CSLB4 (Cellulose synthase-like protein B4), Arabidopsis thaliana

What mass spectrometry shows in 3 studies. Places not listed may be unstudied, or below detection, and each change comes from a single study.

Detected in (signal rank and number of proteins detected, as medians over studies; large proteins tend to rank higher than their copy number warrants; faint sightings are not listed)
- seedling: rank 2700 of 4800 (2 studies, 2100 to 3200)

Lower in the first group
- nitrogen starvation vs control with nitrogen, in atg5 knockout [Arabidopsis thaliana plants]: 6.2x (n=4)
- nitrogen starvation vs control with nitrogen, in atg7 knockout [Arabidopsis thaliana plants]: 7.4x (n=4)
- nitrogen starvation vs control with nitrogen, in atg8 nine-gene mutant [Arabidopsis thaliana plants]: 2x (n=4)